## CTHT_0068110 (Importin N-terminal domain-containing protein), Chaetomium thermophilum

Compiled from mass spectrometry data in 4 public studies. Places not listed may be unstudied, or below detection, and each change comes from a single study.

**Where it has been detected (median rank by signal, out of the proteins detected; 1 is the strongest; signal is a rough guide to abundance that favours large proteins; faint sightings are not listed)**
• cultured cells — #420 of 5000 (1 study)
• mycelium — #1600 of 3700 (1 study)

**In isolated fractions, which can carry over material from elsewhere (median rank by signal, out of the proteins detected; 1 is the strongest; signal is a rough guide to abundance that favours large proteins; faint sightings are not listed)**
• cultured cells, high-molecular-weight SEC fractions — #630 of 3000 (1 study)

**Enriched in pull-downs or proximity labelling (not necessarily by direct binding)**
• SND3-TwinStrep/CCDC47-FLAG pull-down vs wild-type control pull-down, both in the ribosome-pellet fraction — ribosome-pellet fraction of anti-FLAG pull-downs from Chaetomium thermophilum membranes — quantified only in SND3/CCDC47 pellet (n=4)